## Drosophila melanogaster Nascent polypeptide-associated complex subunit alpha (Nacalpha)

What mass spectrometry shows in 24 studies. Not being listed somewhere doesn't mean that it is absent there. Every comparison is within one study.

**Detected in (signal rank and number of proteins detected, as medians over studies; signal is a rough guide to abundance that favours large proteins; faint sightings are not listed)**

- prepupa; rank 140 of 6900 (1 study)
- embryo; rank 77 of 1600 (1 study)
- S2 cells (Drosophila melanogaster with Cricket paralysis virus); rank 110 of 750 (2 studies, 75 to 140)
- preblastoderm embryo extract; rank 220 of 2500 (1 study)
- S2 cells; rank 170 of 1400 (1 study)
- larva; rank 320 of 5100 (2 studies, 200 to 440)
- S2R+ cells; rank 320 of 4200 (1 study)
- testis; rank 540 of 5700 (1 study)
- head; rank 570 of 4600 (4 studies, 440 to 1100)
- flight muscle; rank 420 of 2200 (1 study)
- midgut; rank 370 of 1400 (3 studies, 250 to 620)
- whole body; rank 660 of 3100 (3 studies, 240 to 670)
- trachea; rank 360 of 700 (1 study)

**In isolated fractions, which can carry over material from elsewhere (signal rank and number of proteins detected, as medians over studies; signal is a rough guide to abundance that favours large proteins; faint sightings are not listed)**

- L2-4 cells, final pellet; rank 7 of 3300 (1 study)
- L2-4 cells, chromatin; rank 28 of 3400 (1 study)
- L2-4 cells, cytoplasm; rank 66 of 3300 (1 study)
- L2-4 cells, soluble nuclear extract; rank 77 of 3800 (1 study)
- L2-4 cells, membranes; rank 85 of 3900 (1 study)
- embryo, nucleus; rank 160 of 3600 (1 study)
- brain, mitochondria; rank 490 of 2000 (1 study)

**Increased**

- indirect flight muscles of adult Drosophila melanogaster; salm knockdown vs wild type: 2.2-fold (n=2)

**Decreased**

- fat body of third instar Drosophila melanogaster larvae; POLγ exonuclease-deficient mtDNA mutator vs tamas wild-type control: 2.7-fold (n=4)

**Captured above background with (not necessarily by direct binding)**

- streptavidin pull-downs from testes lysates of Drosophila expressing GFP nanobody-TurboID; Cmb:GFP with GFP nanobody-TurboID vs flies without Cmb:GFP: quantified only in Cmb:GFP (n=3)

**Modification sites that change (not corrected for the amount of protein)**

- K100 SUMOylation (diGly remnant on lysine) (Q94518): ovaries of adult Drosophila melanogaster, Ni-affinity purified and K-GG enriched; 6xHis-SUMO-TR pull-down vs wild-type control pull-down: quantified only in His-SUMO (n=3)
- K8 SUMOylation (diGly remnant on lysine) (Q94518): ovaries of adult Drosophila melanogaster, Ni-affinity purified and K-GG enriched; 6xHis-SUMO-TR pull-down vs wild-type control pull-down: quantified only in His-SUMO (n=3)